Caenorhabditis elegans rsd-3 (ENTH domain-containing protein)

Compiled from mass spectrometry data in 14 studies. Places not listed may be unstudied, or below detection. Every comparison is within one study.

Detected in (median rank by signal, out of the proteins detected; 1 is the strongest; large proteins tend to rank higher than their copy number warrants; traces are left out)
• young adult; no. 2000 of 5200 (2 studies, 1300 to 2800)
• whole animal; no. 2400 of 6000 (1 study)
• whole organism; no. 2600 of 4800 (4 studies, 1900 to 3300)
• whole body; no. 3100 of 5100 (3 studies, 3000 to 3200)

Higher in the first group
• added Sip1 vs no added chaperone [soluble fraction of lysate from non-synchronized hsp-17 deletion Caenorhabditis elegans heated at 37 °C]: 1.6× (n=4)
• cisplatin (300 ug/ml, 6 h) vs untreated [1-day-old adult Caenorhabditis elegans wild-type worms]: 1.6× (n=4)

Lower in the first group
• day 15 vs day 1 of adulthood, wild type [whole adult C. elegans worms]: 1.8× (n=4)

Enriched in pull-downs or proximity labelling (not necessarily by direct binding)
• MSTR-1::TurboID pull-down vs wild-type N2 (no TurboID) [streptavidin pull-downs from L4-stage Caenorhabditis elegans worms grown on OP50 with biotin at 25 C]: quantified only in MSTR-1 TurboID (n=3)
• DAF-16::TurboID pull-down vs control line pull-down, wild-type background [streptavidin pull-downs of biotinylated proteins from whole Caenorhabditis elegans animals]: 31× (n=3)
• Sip1 pull-down vs pre-immune serum control, at 20 °C [antiserum co-immunoprecipitations from lysate of mixed-stage Caenorhabditis elegans worms]: 3.7× (n=3)